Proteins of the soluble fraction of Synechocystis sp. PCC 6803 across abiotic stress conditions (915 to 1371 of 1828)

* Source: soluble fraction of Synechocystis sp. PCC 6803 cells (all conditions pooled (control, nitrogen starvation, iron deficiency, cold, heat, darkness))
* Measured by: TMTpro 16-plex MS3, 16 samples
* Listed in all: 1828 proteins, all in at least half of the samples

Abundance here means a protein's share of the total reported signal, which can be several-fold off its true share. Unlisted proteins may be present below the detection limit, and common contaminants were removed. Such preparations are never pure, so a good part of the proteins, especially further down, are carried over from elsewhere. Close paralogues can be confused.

* Circadian clock oscillator protein KaiA (kaiA) [85 ppm]
* Carboxysome shell protein CcmP (ccmP) [84 ppm]
* Sll1693 protein (sll1693) [84 ppm]
* ferredoxin, petF-like protein (slr1828) [84 ppm]
* probable glycosyltransferase (slr1077) [83 ppm]
* Sll1036 protein (sll1036) [83 ppm]
* Sll0995 protein (sll0995) [83 ppm]
* precorrin methylase (slr0969) [83 ppm]
* Slr2000 protein (slr2000) [82 ppm]
* Peptidyl-tRNA hydrolase (pth) [82 ppm]
* Putative 5'-nucleotidase alr3139 (sll1459) [82 ppm]
* Slr1110 protein (slr1110) [82 ppm]
* probable hexosyltransferase (sll1971) [82 ppm]
* Probable ATP-dependent Clp protease proteolytic subunit 3 (clpP3) [82 ppm]
* cytochrome b6-f complex alternative iron-sulfur subunit (Rieske iron sulfur protein) (sll1182) [81 ppm]
* Ribosomal RNA small subunit methyltransferase I (rsmI) [81 ppm]
* Chromophore lyase CpcS/CpeS 2 (cpcS2) [81 ppm]
* similar to mannose-1-phosphate guanylyltransferase (slr2074) [80 ppm]
* Uncharacterized methyltransferase sll1242 (sll1242) [80 ppm]
* chromosome partitioning protein, ParA family (slr0929) [80 ppm]
* Sll8001 protein (sll8001) [80 ppm]
* periplasmic protein, function unknown (sll1380) [80 ppm]
* single-strand-DNA-specific exonuclease RecJ (sll1354) [80 ppm]
* unknown protein (slr1056) [79 ppm]
* Slr1194 protein (slr1194) [79 ppm]
* Slr0065 protein (slr0065) [79 ppm]
* dTDP-4-dehydrorhamnose 3,5-epimerase (slr1933) [78 ppm]
* unknown protein (slr1385) [78 ppm]
* peptidylprolyl isomerase (slr0208) [78 ppm]
* squalene-hopene-cyclase (slr2089) [78 ppm]
* Slr0105 protein (slr0105) [78 ppm]
* Slr1104 protein (slr1104) [77 ppm]
* ATP-binding protein of sugar ABC transporter (slr1224) [77 ppm]
* Peptide chain release factor 2 (prfB) [77 ppm]
* periplasmic protein, function unknown (slr1160) [76 ppm]
* Nucleoid-associated protein slr1847 (slr1847) [76 ppm]
* unknown protein (slr1968) [76 ppm]
* Photosystem II D2 protein (psbD) [76 ppm]
* Sll1084 protein (sll1084) [76 ppm]
* two-component response regulator (slr2100) [76 ppm]
* Slr1814 protein (slr1814) [76 ppm]
* Sll0867 protein (sll0867) [76 ppm]
* Sll1956 protein (sll1956) [76 ppm]
* anthranilate synthase component II (slr0055) [76 ppm]
* Sll0499 protein (sll0499) [75 ppm]
* Putative serine protease HhoA (hhoA) [75 ppm]
* unknown protein (slr1773) [74 ppm]
* Methylenetetrahydrofolate reductase (slr2141) [74 ppm]
* Photosystem II assembly lipoprotein Ycf48 (ycf48) [73 ppm]
* putative endonuclease [encoded in trnfM-intron: 2791054 - 2791708] (slr0915) [73 ppm]
* Probable small ribosomal subunit protein cS23 (slr0923) [73 ppm]
* Slr1590 protein (slr1590) [73 ppm]
* ferripyochelin binding protein (sll1636) [73 ppm]
* ATP-dependent zinc metalloprotease FtsH 2 (ftsH2) [72 ppm]
* Ribonucleoside-diphosphate reductase subunit alpha (nrdA) [72 ppm]
* 6,7-dimethyl-8-ribityllumazine synthase (ribH) [72 ppm]
* magnesium protoporphyrin IX chelatase subunit H (slr1055) [72 ppm]
* Thylakoid-associated single-stranded DNA-binding protein slr1034 (slr1034) [71 ppm]
* Slr1612 protein (slr1612) [71 ppm]
* gluconokinase (slr0207) [71 ppm]
* Acetyl-coenzyme A carboxylase carboxyl transferase subunit beta (accD) [71 ppm]
* Slr1762 protein (slr1762) [71 ppm]
* Photosystem I assembly protein Ycf3 (ycf3) [71 ppm]
* UDP-N-acetylglucosamine 2-epimerase (slr0624) [71 ppm]
* Bicarbonate transport ATP-binding protein CmpD (cmpD) [71 ppm]
* ATP-dependent Clp protease ATP-binding subunit ClpX (clpX) [70 ppm]
* putative purple acid phosphatase (sll0222) [70 ppm]
* UDP-N-acetylenolpyruvoylglucosamine reductase (murB) [70 ppm]
* sucrose phosphate synthase (sll0045) [70 ppm]
* NAD(P)H-quinone oxidoreductase subunit O (ndhO) [70 ppm]
* unknown protein (slr0890) [70 ppm]
* ATP-dependent zinc metalloprotease FtsH 3 (ftsH3) [69 ppm]
* probable short-chain dehydrogenase (slr5088) [69 ppm]
* Thiamine-phosphate synthase (thiE) [69 ppm]
* Sll1252 protein (sll1252) [69 ppm]
* Transcription antitermination protein NusB (nusB) [69 ppm]
* Deoxyribodipyrimidine photo-lyase (phrA) [69 ppm]
* Small ribosomal subunit protein bS6 (rpsF) [68 ppm]
* unknown protein (slr0658) [68 ppm]
* Sll0096 protein (sll0096) [68 ppm]
* Probable hydrolase sll0100 (sll0100) [68 ppm]
* Universal stress protein Slr1101 (slr1101) [68 ppm]
* probable glycosyltransferase (sll5048) [67 ppm]
* ribonucleoside-diphosphate reductase beta chain (slr0591) [67 ppm]
* Transcriptional repressor NrdR (nrdR) [67 ppm]
* two-component response regulator (sll1673) [67 ppm]
* Ycf54-like protein (slr1780) [67 ppm]
* glutathione S-transferase (sll0067) [67 ppm]
* urea transport system ATP-binding protein (sll0764) [67 ppm]
* positive phototaxis protein, homologous to chemotaxis protein CheA, two-component hybrid histidine kinase (sll0043) [66 ppm]
* hypothetical protein YCF45 (slr0692) [66 ppm]
* probable sugar kinase (slr1420) [66 ppm]
* Ssr1114 protein (ssr1114) [66 ppm]
* probable glycosyltransferase (slr0626) [66 ppm]
* similar to beta-hexosaminidase a precursor (sll1538) [66 ppm]
* Flavin-dependent thymidylate synthase (thyX) [65 ppm]
* hypothetical protein (slr1519) [65 ppm]
* Uncharacterized protein slr1353 (slr1353) [65 ppm]
* NAD(P)H-quinone oxidoreductase subunit M (ndhM) [65 ppm]
* Sll0414 protein (sll0414) [65 ppm]
* Flavodoxin (isiB) [64 ppm]
* Membrane-associated protein Vipp1 (vipp1) [64 ppm]
* Slr1087 protein (slr1087) [63 ppm]
* Protein FLAP1 homolog A (flpA) [63 ppm]
* Sll8004 protein (sll8004) [63 ppm]
* periplasmic protein, similar to mitochondrial outer membrane 72K protein (sll1667) [63 ppm]
* processing protease (sll2009) [63 ppm]
* Urease accessory protein UreD (ureD) [63 ppm]
* Guanylate kinase (gmk) [63 ppm]
* MoxR protein homolog (slr0835) [63 ppm]
* Putative low molecular weight protein-tyrosine-phosphatase slr0328 (slr0328) [63 ppm]
* unknown protein (sll1949) [62 ppm]
* Sll0586 protein (sll0586) [62 ppm]
* Uncharacterized isomerase slr1019 (slr1019) [62 ppm]
* Photosystem I assembly protein Ycf4 (ycf4) [62 ppm]
* similar to D-3-phosphoglycerate dehydrogenase (slr2123) [62 ppm]
* Slr0440 protein (slr0440) [62 ppm]
* NADPH-dependent 7-cyano-7-deazaguanine reductase (queF) [62 ppm]
* probable extracellular solute-binding protein (slr1962) [62 ppm]
* Slr0842 protein (slr0842) [62 ppm]
* Slr0325 protein (slr0325) [62 ppm]
* probable transglycosylase (slr0534) [61 ppm]
* two-component response regulator CheY subfamily (slr1042) [61 ppm]
* Circadian clock protein KaiC2 (kaiC2) [61 ppm]
* Photosystem I reaction center subunit XI (psaL) [61 ppm]
* RutC family protein slr0709 (slr0709) [61 ppm]
* Slr0698 protein (slr0698) [61 ppm]
* Thylakoid-associated protein slr0729 (slr0729) [60 ppm]
* Probable ketoamine kinase slr1563 (slr1563) [60 ppm]
* probable membrane-bound lytic transglycosylase A (sll0016) [59 ppm]
* Fumarate hydratase class II (fumC) [59 ppm]
* Sll1938 protein (sll1938) [58 ppm]
* ATP-dependent Clp protease proteolytic subunit 1 (clpP1) [58 ppm]
* unknown protein (slr1771) [58 ppm]
* Carboxyaminopropylagmatine decarboxylase (sll0873) [58 ppm]
* probable sugar-phosphate nucleotidyltransferase (slr0007) [58 ppm]
* Slr0326 protein (slr0326) [58 ppm]
* unknown protein (slr0151) [58 ppm]
* Large ribosomal subunit protein bL33 (rpmG) [58 ppm]
* two-component response regulator NarL subfamily (sll0921) [57 ppm]
* Putative RNA methyltransferase slr0064 (slr0064) [57 ppm]
* UPF0367 protein ssl1972 (ssl1972) [56 ppm]
* unknown protein (slr6012) [56 ppm]
* similar to mannose-1-phosphate guanylyltransferase (slr0493) [56 ppm]
* Indole-3-glycerol phosphate synthase (trpC) [56 ppm]
* two-component hybrid sensor and regulator (sll1296) [56 ppm]
* 2-succinyl-5-enolpyruvyl-6-hydroxy-3-cyclohexene-1-carboxylate synthase (menD) [56 ppm]
* unknown protein (sll0188) [56 ppm]
* Protein Thf1 (thf1) [56 ppm]
* Sll0602 protein (sll0602) [56 ppm]
* Ycf66-like protein (slr0503) [56 ppm]
* unknown protein (sll7078) [55 ppm]
* Sll1109 protein (sll1109) [55 ppm]
* Photosystem I iron-sulfur center (psaC) [55 ppm]
* Slr0420 protein (slr0420) [55 ppm]
* Thylakoid membrane protein slr1796 (slr1796) [55 ppm]
* Urease subunit beta (ureB) [54 ppm]
* transcriptional regulator (sll1286) [54 ppm]
* Slr0147 protein (slr0147) [54 ppm]
* 16.6 kDa small heat shock protein, molecular chaperone (sll1514) [54 ppm]
* unknown protein (sll7043) [54 ppm]
* probable esterase (sll0644) [54 ppm]
* UDP-glucose:tetrahydrobiopterin glucosyltransferase (slr1166) [54 ppm]
* tRNA-2-methylthio-N(6)-dimethylallyladenosine synthase (miaB) [54 ppm]
* putative endonuclease (sll0709) [53 ppm]
* probable esterase (slr8023) [53 ppm]
* Ssr1766 protein (ssr1766) [53 ppm]
* DNA mismatch repair protein MutS (mutS) [53 ppm]
* Slr0769 protein (slr0769) [53 ppm]
* cAMP receptor protein, essential for motility (sll1371) [53 ppm]
* esterase (sll1284) [53 ppm]
* type I restriction-modification system, M subunit (fragment) (slr6096) [53 ppm]
* putative transposase (slr1282) [53 ppm]
* two-component sensor histidine kinase (sll1334) [52 ppm]
* Sll1289 protein (sll1289) [52 ppm]
* Slr1659 protein (slr1659) [52 ppm]
* Isopentenyl-diphosphate delta-isomerase (fni) [52 ppm]
* folylpolyglutamate synthase (sll1612) [52 ppm]
* phosphoprotein substrate of icfG gene cluster (slr1856) [52 ppm]
* DnAJ-like protein slr0093 (slr0093) [52 ppm]
* DNA-binding dual master transcriptional regulator RpaA (rpaA) [52 ppm]
* Slr1206 protein (slr1206) [51 ppm]
* Slr0670 protein (slr0670) [51 ppm]
* unknown protein (slr0209) [51 ppm]
* unknown protein (sll1528) [51 ppm]
* unknown protein (slr0912) [51 ppm]
* toxin secretion ABC transporter ATP-binding protein (sll1180) [51 ppm]
* unknown protein (sll0595) [51 ppm]
* Slr1613 protein (slr1613) [51 ppm]
* ATP-dependent Clp protease proteolytic subunit 2 (clpP2) [51 ppm]
* ATP-dependent zinc metalloprotease FtsH 1 (ftsH1) [51 ppm]
* Slr0734 protein (slr0734) [51 ppm]
* cell division protein Ftn2 homolog (sll0169) [51 ppm]
* unknown protein (sll0321) [51 ppm]
* putative SNF2 helicase (sll1366) [51 ppm]
* Homoserine kinase (thrB) [50 ppm]
* probable sugar kinase (slr0862) [50 ppm]
* DNA-directed RNA polymerase subunit omega (rpoZ) [50 ppm]
* unknown protein (sll1739) [50 ppm]
* plasmid partitioning protein, ParA family (slr8015) [50 ppm]
* unknown protein (ssl6035) [50 ppm]
* Riboflavin biosynthesis protein RibD (ribD) [50 ppm]
* unknown protein (slr0168) [49 ppm]
* N5-carboxyaminoimidazole ribonucleotide synthase (purK) [49 ppm]
* Ribosome-binding factor A (rbfA) [49 ppm]
* Aldehyde decarbonylase (sll0208) [49 ppm]
* Alanine racemase (alr) [49 ppm]
* putative diaphorase subunit of the bidirectional hydrogenase (sll1220) [49 ppm]
* Slr1173 protein (slr1173) [49 ppm]
* Sll0577 protein (sll0577) [48 ppm]
* unknown protein (slr1768) [48 ppm]
* unknown protein (sll1665) [48 ppm]
* putative signalling protein (slr6110) [48 ppm]
* putative transposase (slr2112) [48 ppm]
* unknown protein (slr9201) [48 ppm]
* Putative 8-amino-7-oxononanoate synthase (bioF) [48 ppm]
* urea transport system ATP-binding protein (sll0374) [48 ppm]
* Sll1516 protein (sll1516) [48 ppm]
* glycolate oxidase subunit GlcE (sll1189) [47 ppm]
* chromosome partitioning ATPase, ParA family (slr1597) [47 ppm]
* Ribosome biogenesis GTPase A (slr0267) [47 ppm]
* Phosphate acyltransferase (plsX) [47 ppm]
* putative neutral invertase (sll0626) [47 ppm]
* Sll0176 protein (sll0176) [47 ppm]
* Slr0443 protein (slr0443) [47 ppm]
* Sirohydrochlorin cobaltochelatase (cbiX) [46 ppm]
* Slr1116 protein (slr1116) [46 ppm]
* Formyltetrahydrofolate deformylase (purU) [46 ppm]
* probable glycosyltransferase (slr1076) [46 ppm]
* ferredoxin, petF-like protein (sll1382) [46 ppm]
* unknown protein (slr0634) [46 ppm]
* Probable glutaredoxin ssr2061 (ssr2061) [46 ppm]
* Uncharacterized protein sll1178 (sll1178) [46 ppm]
* Slr0376 protein (slr0376) [46 ppm]
* Slr0038 protein (slr0038) [45 ppm]
* Sll1940 protein (sll1940) [45 ppm]
* unknown protein (sll0783) [45 ppm]
* dTDP-6-deoxy-L-mannose-dehydrogenase (sll1395) [45 ppm]
* probable prephenate dehydratase (sll1662) [44 ppm]
* fibrillin (slr1024) [44 ppm]
* probable amidotransferase (slr0541) [44 ppm]
* Flavin prenyltransferase UbiX (ubiX) [44 ppm]
* unknown protein (slr1618) [43 ppm]
* Sll0740 protein (sll0740) [43 ppm]
* unknown protein (sll1217) [43 ppm]
* glucokinase (slr0329) [43 ppm]
* ABC transporter ATP-binding protein (sll0759) [43 ppm]
* unknown protein (slr0398) [43 ppm]
* Photosystem I reaction center subunit III (psaF) [43 ppm]
* Uncharacterized tRNA/rRNA methyltransferase slr1673 (slr1673) [42 ppm]
* Sll0487 protein (sll0487) [42 ppm]
* Carboxysome shell protein CcmK3 (ccmK3) [42 ppm]
* Sll1025 protein (sll1025) [42 ppm]
* carboxymuconolactone decarboxylase (slr1853) [42 ppm]
* Slr0656 protein (slr0656) [42 ppm]
* Putative cell division topological specificity factor (minE) [42 ppm]
* Slr0773 protein (slr0773) [42 ppm]
* Slr7013 protein (slr7013) [42 ppm]
* geranylgeranyl pyrophosphate synthase (slr0739) [42 ppm]
* Slr1507 protein (slr1507) [42 ppm]
* unknown protein (sll0911) [42 ppm]
* Slr1315 protein (slr1315) [42 ppm]
* plasmid partition protein ParA homolog (sll7044) [41 ppm]
* Slr7094 protein (slr7094) [41 ppm]
* cobalt-transporting P-type ATPase (cobalt efflux pump) involved in cobalt tolerance (slr0797) [41 ppm]
* positive phototaxis protein, two-component response regulator CheY subfamily (sll0039) [41 ppm]
* two-component response regulator CheY subfamily (sll1292) [41 ppm]
* Ribonuclease P protein component (rnpA) [41 ppm]
* Sll1446 protein (sll1446) [41 ppm]
* unknown protein (slr1396) [41 ppm]
* Heme oxygenase 1 (pbsA1) [40 ppm]
* ABC transporter ATP-binding protein (sll1927) [40 ppm]
* Sll0858 protein (sll0858) [40 ppm]
* GTPase Obg (obg) [40 ppm]
* unknown protein (sll8007) [40 ppm]
* Photosystem II lipoprotein Psb27 (psb27) [39 ppm]
* unknown protein (slr7014) [39 ppm]
* precorrin decarbocylase (slr1368) [39 ppm]
* unknown protein (slr7080) [39 ppm]
* unknown protein (sll0710) [39 ppm]
* Uncharacterized protein slr1764 (slr1764) [39 ppm]
* unknown protein (sll1338) [39 ppm]
* plasmid partitioning protein, ParB (slr8016) [39 ppm]
* unknown protein (slr1189) [39 ppm]
* Slr1813 protein (slr1813) [38 ppm]
* Chromosome partition protein Smc (smc) [38 ppm]
* histidinol-phosphate aminotransferase (sll1713) [38 ppm]
* similar to MorR protein (slr1416) [38 ppm]
* Sll0149 protein (sll0149) [38 ppm]
* unknown protein (ssl6023) [38 ppm]
* Biotin synthase (bioB) [37 ppm]
* Slr1102 protein (slr1102) [37 ppm]
* Slr0680 protein (slr0680) [37 ppm]
* GTP-binding protein (slr1521) [37 ppm]
* Uncharacterized protein slr0903 (slr0903) [37 ppm]
* Protein SphX (sphX) [37 ppm]
* Slr1207 protein (slr1207) [37 ppm]
* adenylate cyclase (slr1991) [37 ppm]
* Ferredoxin-thioredoxin reductase, variable chain (ftrV) [37 ppm]
* Slr0878 protein (slr0878) [37 ppm]
* hypothetical protein (ssr1238) [37 ppm]
* Cobyric acid synthase (cobQ) [37 ppm]
* periplasmic protein, function unknown (slr2048) [37 ppm]
* hypothetical protein (sll1651) [36 ppm]
* ABC transport system substrate-binding protein (sll1080) [36 ppm]
* Nitrate import ATP-binding protein NrtC (nrtC) [36 ppm]
* unknown protein (sll1272) [36 ppm]
* Sll0886 protein (sll0886) [36 ppm]
* Slr1097 protein (slr1097) [36 ppm]
* Anthranilate phosphoribosyltransferase (trpD) [36 ppm]
* Slr2122 protein (slr2122) [36 ppm]
* oligopeptide-binding protein of oligopeptide ABC transporter (sll1699) [36 ppm]
* Slr1035 protein (slr1035) [36 ppm]
* Slr0723 protein (slr0723) [35 ppm]
* Slr1275 protein (slr1275) [35 ppm]
* Uncharacterized oxidoreductase slr0229 (slr0229) [35 ppm]
* Slr0586 protein (slr0586) [35 ppm]
* two-component hybrid sensor and regulator (sll1555) [35 ppm]
* Adenylate kinase 2 (adk2) [35 ppm]
* Uncharacterized PKHD-type hydroxylase sll0191 (sll0191) [35 ppm]
* unknown protein (sll1359) [35 ppm]
* Riboflavin biosynthesis protein RibBA (ribBA) [35 ppm]
* Membrane protein insertase YidC (yidC) [35 ppm]
* Protein translocase subunit SecD (secD) [35 ppm]
* 4-hydroxybutyrate coenzyme A transferase. (slr1888) [35 ppm]
* Sll1660 protein (sll1660) [35 ppm]
* N5-carboxyaminoimidazole ribonucleotide mutase (purE) [35 ppm]
* Uncharacterized protein sll1766 (sll1766) [35 ppm]
* a part of pilC, pilin biogenesis protein, required for twitching motility (slr0163) [34 ppm]
* Slr5024 protein (slr5024) [34 ppm]
* Slr0479 protein (slr0479) [34 ppm]
* hypothetical protein (ssl0241) [34 ppm]
* Slr7068 protein (slr7068) [34 ppm]
* Slr1880 protein (slr1880) [34 ppm]
* Sll0157 protein (sll0157) [34 ppm]
* Magnesium-protoporphyrin IX monomethyl ester [oxidative] cyclase 1 (acsF1) [34 ppm]
* Putative dihydroflavonol 4-reductase (dfrA) [34 ppm]
* Quinolinate synthase (nadA) [34 ppm]
* unknown protein (ssl6092) [33 ppm]
* probable glycosyltransferase (slr1063) [33 ppm]
* Glutaminase (glsA) [33 ppm]
* two-component response regulator OmpR subfamily (sll0649) [33 ppm]
* ATP-binding subunit of the ABC-type Bgt permease for basic amino acids and glutamine (slr1735) [33 ppm]
* unknown protein (ssr0693) [33 ppm]
* cation-transporting ATPase PacL (sll1076) [33 ppm]
* ATP-binding protein of ABC transporter (slr0864) [33 ppm]
* Sll1675 protein (sll1675) [33 ppm]
* unknown protein (sll0647) [33 ppm]
* protease (slr0535) [33 ppm]
* Sll1054 protein (sll1054) [32 ppm]
* Sll1469 protein (sll1469) [32 ppm]
* unknown protein (slr1066) [32 ppm]
* 7-cyano-7-deazaguanine synthase (queC) [32 ppm]
* RND multidrug efflux transporter (slr2131) [32 ppm]
* Slr1600 protein (slr1600) [32 ppm]
* unknown protein (slr1959) [32 ppm]
* anti-sigma f factor antagonist (slr1859) [32 ppm]
* Orotidine 5'-phosphate decarboxylase (pyrF) [32 ppm]
* unknown protein (sll1239) [32 ppm]
* GTPase Era (era) [32 ppm]
* Slr2080 protein (slr2080) [32 ppm]
* Sll0888 protein (sll0888) [31 ppm]
* carotene isomerase (sll0033) [31 ppm]
* cation-transporting p-type ATPase PacL (sll0672) [31 ppm]
* Slr0144 protein (slr0144) [31 ppm]
* two-component sensor histidine kinase (sll0094) [31 ppm]
* cysteine desulfurase (sll0704) [31 ppm]
* Putative serine protease HhoB (hhoB) [31 ppm]
* Thylakoid membrane protein slr1949 (slr1949) [31 ppm]
* Ssr2554 protein (ssr2554) [31 ppm]
* Phosphoheptose isomerase (gmhA) [31 ppm]
* probable phosphinothricin N-acetyltransferase (sll1647) [30 ppm]
* cobalt-chelatase subunit CobN (slr1211) [30 ppm]
* Slr0872 protein (slr0872) [30 ppm]
* 4-hydroxythreonine-4-phosphate dehydrogenase (pdxA) [30 ppm]
* Sll0749 protein (sll0749) [30 ppm]
* 3-methyl-2-oxobutanoate hydroxymethyltransferase (panB) [30 ppm]
* serine/threonine protein phosphatase PppA (sll1387) [30 ppm]
* Recombination protein RecR (recR) [30 ppm]
* unknown protein (sll0068) [29 ppm]
* unknown protein (sll7089) [29 ppm]
* probable porin (slr0042) [29 ppm]
* Glutamate 5-kinase (proB) [29 ppm]
* Sll1628 protein (sll1628) [29 ppm]
* Uncharacterized protein slr1819 (slr1819) [29 ppm]
* aspartate transaminase (sll0938) [29 ppm]
* Slr2105 protein (slr2105) [28 ppm]
* Putative tRNA (cytidine(34)-2'-O)-methyltransferase (slr0992) [28 ppm]
* Phosphoribosylformylglycinamidine synthase subunit PurS (purS) [28 ppm]
* probable D-alanyl-D-alanine carboxypeptidase (slr0646) [28 ppm]
* periplasmic substrate-binding and integral membrane protein of the ABC-type Bgt permease for basic amino acids and glutamine BgtB (sll1270) [28 ppm]
* Slr1183 protein (slr1183) [28 ppm]
* similar to 5,5-P-1,P-4-tetraphosphate phosphorylase II (sll0509) [28 ppm]
* Uncharacterized protein slr1417 (slr1417) [28 ppm]
* hypothetical protein (ssr2066) [28 ppm]
* unknown protein (sll0443) [27 ppm]
* 2-C-methyl-D-erythritol 4-phosphate cytidylyltransferase (ispD) [27 ppm]
* Mg2+ transport protein (slr1216) [27 ppm]
* two-component hybrid sensor and regulator (slr1983) [27 ppm]
* Sll0284 protein (sll0284) [27 ppm]
* two-component response regulator OmpR subfamily (sll0396) [27 ppm]
* Imidazoleglycerol-phosphate dehydratase (hisB) [27 ppm]
* unknown protein (slr9102) [26 ppm]
* phosphate-binding periplasmic protein precursor (PBP) (slr1247) [26 ppm]
* zinc transport system substrate-binding protein (slr2043) [26 ppm]
* Thioredoxin-like protein slr0233 (slr0233) [26 ppm]
* unknown protein (sll7062) [26 ppm]
* Hydroxyacylglutathione hydrolase (gloB) [26 ppm]
* Uncharacterized protein sll1735 (sll1735) [26 ppm]
* Sll1461 protein (sll1461) [26 ppm]
* Slr1287 protein (slr1287) [26 ppm]
* unknown protein (slr1681) [26 ppm]
* Sll0877 protein (sll0877) [26 ppm]
* tRNA-specific 2-thiouridylase MnmA (mnmA) [26 ppm]
* Uncharacterized protein sll1613 (sll1613) [26 ppm]
* Slr0740 protein (slr0740) [25 ppm]
* Dihydroorotate dehydrogenase (quinone) (pyrD) [25 ppm]
* Slr1195 protein (slr1195) [25 ppm]
* Serine/threonine-protein kinase B (spkB) [25 ppm]
* precorrin isomerase (slr1467) [25 ppm]
* Sll0744 protein (sll0744) [25 ppm]
* unknown protein (sll1892) [25 ppm]
* type 4 pilin-like protein, essential for motility (slr2015) [25 ppm]
* unknown protein (sll0441) [25 ppm]
* Sll1123 protein (sll1123) [25 ppm]
* two-component transcription regulator (slr1588) [25 ppm]
* succinyl-CoA synthetase beta chain (sll1023) [25 ppm]
* replication protein A (slr9101) [24 ppm]
* Glycerol-3-phosphate dehydrogenase (glpD) [24 ppm]
* unknown protein (sll0008) [24 ppm]
* Carboxyl-terminal-processing protease (ctpA) [24 ppm]
* precorrin-6y C5, 15-methyltransferase (decarboxylating) (sll0099) [24 ppm]
* Slr0695 protein (slr0695) [24 ppm]
* probable DNA methyltransferase (sll0729) [24 ppm]
* glutamine synthetase inactivating factor IF17 (sll1515) [24 ppm]
* (R)-citramalate synthase (cimA) [24 ppm]
* Slr0455 protein (slr0455) [24 ppm]
* unknown protein (slr0439) [24 ppm]
* Sll5081 protein (sll5081) [24 ppm]
* probable phytoene dehydrogenase Rieske iron-sulfur component (sll0254) [24 ppm]
* Sll0301 protein (sll0301) [24 ppm]
* unknown protein (slr1383) [24 ppm]
* unknown protein (sll0022) [23 ppm]
* Urease accessory protein UreG (ureG) [23 ppm]
* cytosine deaminase (slr1237) [23 ppm]
* unknown protein (slr1258) [23 ppm]
* Sll0639 protein (sll0639) [23 ppm]
* unknown protein (slr0667) [23 ppm]
* sucrose-phosphate phosphatase (slr0953) [23 ppm]
* Light-independent protochlorophyllide reductase subunit B (chlB) [23 ppm]
* Slr1503 protein (slr1503) [22 ppm]
* unknown protein (slr0341) [22 ppm]
* Sll1652 protein (sll1652) [22 ppm]
* lysine decarboxylase (sll1683) [22 ppm]
* unknown protein (sll0614) [22 ppm]
* Carboxysome assembly protein CcmO (ccmO) [22 ppm]
* probable chloride channel protein (sll1864) [22 ppm]